# Tc00.1047053507517.50 (Uncharacterized protein) in Trypanosoma cruzi

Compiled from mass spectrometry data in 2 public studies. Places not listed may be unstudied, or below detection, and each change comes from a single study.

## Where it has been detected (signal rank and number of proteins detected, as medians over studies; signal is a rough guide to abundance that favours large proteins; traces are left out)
epimastigotes — no. 1500 of 7500 (1 study)
amastigotes — no. 1500 of 4700 (1 study)
trypomastigotes — no. 1900 of 3400 (1 study)

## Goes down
Trypanosoma cruzi Sylvio X10 metacyclic trypomastigotes purified from culture vs Trypanosoma cruzi Sylvio X10 epimastigotes from axenic culture | metacyclic trypomastigotes vs epimastigotes | 2.4x (n=4)
Trypanosoma cruzi Sylvio X10 cell culture-derived trypomastigotes from infected H9-C2 cardiomyocyte cultures vs Trypanosoma cruzi Sylvio X10 epimastigotes from axenic culture | cell-derived trypomastigotes vs epimastigotes | 1.7x (n=4)